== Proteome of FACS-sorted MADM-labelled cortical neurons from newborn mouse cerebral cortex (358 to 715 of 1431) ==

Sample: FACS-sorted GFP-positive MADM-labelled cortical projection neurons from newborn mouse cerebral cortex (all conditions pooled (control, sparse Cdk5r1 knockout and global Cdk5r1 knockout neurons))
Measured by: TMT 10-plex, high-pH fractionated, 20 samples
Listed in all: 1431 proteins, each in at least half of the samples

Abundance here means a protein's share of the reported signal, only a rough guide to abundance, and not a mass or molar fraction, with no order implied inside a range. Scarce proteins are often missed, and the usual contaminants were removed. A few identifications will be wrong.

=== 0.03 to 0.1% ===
Acly
Aco2
Acot1/Acot2
Actn1
Actr1a/Actr1b
Actr3
Adh5
Adnp
Afg2a/Katnal2
Aimp1
Akr1a1
Anxa3
Ap2a2/Ap2a1
Api5
Aprt
Arcn1
Arf1/Arf3/Arf5
Ass1
Atp1a1
Atp2a2
Atp5f1c
Atp5f1d
Atp5pb
Atp5pd
Atxn10
Bcap31
Bdh1
Blmh
Cacybp
Cad
Cald1
Cand1
Capg
Casp3
Cat
Cbx5
Ccar2
Cd63
Cdc42
Cdc5l
Cdk1
Celf2
Cep170
Chd4
Cnn2
Cox4i1
Cox5b
Cox6b1
Cox6c
Crmp1
Csde1
Cse1l
Ctps1
Ctsd
Cyb5r3
Dbi
Dctn2
Dcx
Ddah1
Ddb1
Ddx17
Ddx46
Dhx15
Dld
Dnajc7
Dnajc8
Dnmt1
Dpp3
Dsp
Dynll2
Eif1ax/Eif1a
Eif2s1
Eif2s3x/Eif2s3y
Eif3d
Eif3e
Eif3j1/Eif3j2
Eif4a3
Eif4b
Eif4g1
Eif5
Eif5b
Eprs1
Erh
Etfa
Etfb
Ewsr1
Fabp5
Farsb
Fen1
Fkbp4
Flnc
Fxr1
Glod4
Gmfb
Gnai2
Gnb1/Gnb2
Got1
Gpd1l
Gstm1
H1f10
Hadhb
Hcfc1
Hdac2
Hk1
Hmga2
Hnrnpa3
Hnrnph1/Hnrnph2
Hnrnpr
Hnrnpul2
Iars1
Idh2
Idh3a
Idh3b
Kars1
Khdrbs1/Khdrbs2
Kif2a
Kif5c
Kpna2
Lap3
Lars1
Lasp1
Lbr
Lrpap1
Lrpprc
Lta4h
Luc7l2/Luc7l
Macroh2a2
Map4k3/Map4k5
Mapk1
Marcks
Marcksl1
Mars1
Mcm3
Mcm4
Mcm5
Mta2
Mtap
Mthfd1
Mthfd1l
Mtrex
Myl12b/Myl9
Naa15
Nfia
Nolc1
Nono
Nop58
Nova2/Nova1
Npepps
Nsfl1c
Numa1
Ola1
Pafah1b1
Pafah1b3
Pak2
Pcbp1
Pcnp
Pdap1
Pdcd5
Pdia6
Pds5a
Pfdn1
Pnn
Ppa1
Prdx4
Prep
Prkar2b
Prpf8
Prps1/Prps2
Psap
Psma2
Psma5
Psma7
Psmb1
Psmb6
Psmb7
Psmc1
Psmc2
Psmc6
Psmd1
Psmd13
Psme1
Pspc1
Ptges3
Ptma
Pygb
Rab11a/Rab11b
Rab18
Rab7a
Rac1/Rac3/Rac2
Rack1
Ranbp1
Ranbp2
Rangap1
Rbbp4
Rbmxl1
Rcn2
Rnh1
Rpl11
Rpl15
Rpl19
Rpl29
Rpl32
Rpl37a
Rpl9
Rps12
Rps20
Rps21
Rps27l
Rps5
Rpsa
Rtcb
RTRAF
S100a11
Sarnp
Sdha
Septin9
Sf3a3
Sf3b2
Sf3b3
Sf3b5
Sh3gl1
Slc3a2
Smarca5
Smc2
Smc3
Smc4
Snrnp200
Snrpa
Snrpd3
Snrpg
Sod2
Srrm2
Srrt
Srsf1
Srsf2
Srsf3
Srsf6
Ssr1
Ssrp1
St13
Stk24/Stk26
Strbp
Suclg1
Sumo2
Supt16h
Syncrip
Syne2
Taf15
Tardbp
Tbca
Tbl1x/Tbl1xr1
Tcof1
Tmod3
Tnpo1
Tomm70
Tpm1
Tufm
Txnrd1
U2af2
Uba2
Ubap2l
Uchl1
Uchl3/Uchl4
Ugdh
Uggt1
Umps
Uso1
Usp5
Vat1
Ywhab
Zc3h15

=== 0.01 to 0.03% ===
Acat2
Acin1
Acot9/Acot10
Aldh5a1
Anxa4
Arf4
Arhgdia
Arpc4
Arpp19
Atp5pf
Capzb
Cavin1
Ccdc47
Cdv3
Cfl2
Cltb
Cndp2
Copb1
Crip2
Cs
Ctnnd1
Cyria
Dars1
Ddx39a
Dlat
Dnaja2
Drg1
Dstn
Dync1li2
Eef1e1
Eif4g2
Farsa
G3bp2
Gdi1
Gmps
H2az2/H2az1
Hars1
Hdgfl3
Hdlbp
Hmgb3
Hmgcs1
Itsn1
Klc1
Lgals3
Lima1
Luc7l3
Mcm6
Myef2
Nmral1
Nop56
Nploc4
Pfdn6
Ppa2
Prkacb/Prkaca
Prmt1
Psma6
Psmd14
Psmd7
Psmd8
Ptms
Ptpn11
Rbm14
Rcn1
Rdx
Reep5
Rpl27
Rpl28
Rpn2
Rps27
Rtf1
Ruvbl2
Sar1b/Sar1a
Septin2
Septin3
Smarcc1
Snrpd2
Snu13
Snx3
Thumpd1
Tjp2
Tpt1
Uap1l1
Upf1
Wdr82
Yme1l1
Znf207
Zranb2